Title: BAI1-associated protein 3 (Baiap3), Mus musculus [Q80TT2]

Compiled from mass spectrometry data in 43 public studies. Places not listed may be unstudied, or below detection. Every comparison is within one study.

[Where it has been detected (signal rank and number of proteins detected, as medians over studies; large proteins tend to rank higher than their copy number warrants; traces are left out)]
- thalamus | rank 1300 of 8800 (1 study)
- hypothalamus | rank 1100 of 3900 (9 studies, middle half 1000 to 1200)
- medial forebrain bundle | rank 860 of 1500 (1 study)
- ventral tegmental area | rank 1300 of 3200 (1 study)
- midbrain | rank 2000 of 5100 (1 study)
- striatum | rank 2800 of 6100 (6 studies, 2200 to 3500)
- cortical GFP-negative cells | rank 2400 of 4700 (1 study)
- brain | rank 3100 of 6300 (18 studies, middle half 2700 to 3600)
- forebrain | rank 3700 of 7600 (1 study)
- kidney | rank 4500 of 8200 (2 studies, 3000 to 5900)
- cerebral cortex | rank 4600 of 8600 (1 study)
- liver | rank 5600 of 11000 (1 study)

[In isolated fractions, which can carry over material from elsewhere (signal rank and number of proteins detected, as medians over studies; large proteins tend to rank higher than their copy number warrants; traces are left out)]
- inferior colliculus, synaptosome-enriched P2 fraction | rank 720 of 4700 (1 study)

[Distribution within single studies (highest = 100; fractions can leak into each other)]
- brain 100, liver 31, kidney 27
- tectum 100, striatum 76, septum 53, frontal cortex 19, down to hippocampus 10

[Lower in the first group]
- pancreatic islets of female mice | beta-cell Vps41 knockout vs floxed control | 3.2× (n=3)

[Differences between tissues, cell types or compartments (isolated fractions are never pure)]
- Mus musculus | dorsal spinal cord vs dorsal root ganglia | quantified only in Spinal cord (n=6)
- Mus musculus | kidney vs brain | 3.8× lower (n=2)
- Mus musculus | liver vs brain | 7.2× lower (n=2)
- Mus musculus | liver vs brain | 3.3× lower (n=2)

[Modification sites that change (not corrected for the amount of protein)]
- Y284 phosphorylation (Q80TT2): quiescent primary lung fibroblasts from mice, grown to confluence in culture | 450 mOsm/l medium vs 350 mOsm/l control, both at 37 °C | 1.4× lower (n=2)
- Y284 phosphorylation (Q80TT2): quiescent primary lung fibroblasts from mice, grown to confluence in culture | 32 °C vs 37 °C, both in 350 mOsm/l medium | 2.1× lower (n=2)